**Bacillus subtilis ydaF, Putative ribosomal N-acetyltransferase YdaF [P96579]**

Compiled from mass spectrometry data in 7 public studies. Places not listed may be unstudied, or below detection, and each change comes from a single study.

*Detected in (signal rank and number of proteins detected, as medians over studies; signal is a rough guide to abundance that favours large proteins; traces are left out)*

* spores and germinating cells; #530 of 1500 (1 study)
* spores; #620 of 1800 (1 study)
* pellicle biofilm; #1200 of 2500 (1 study)
* cultured cells; #950 of 1600 (3 studies, 640 to 1100)

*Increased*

* transition phase vs late exponential phase, wild type [Bacillus subtilis 168 cells grown in LB]: 1.8x (n=4)
* 20 h vs 8 h of biofilm growth [pellicle biofilm of Bacillus subtilis NCIB 3610]: 4.6x (n=3)
* 32 h vs 8 h of biofilm growth [pellicle biofilm of Bacillus subtilis NCIB 3610]: 4.6x (n=3)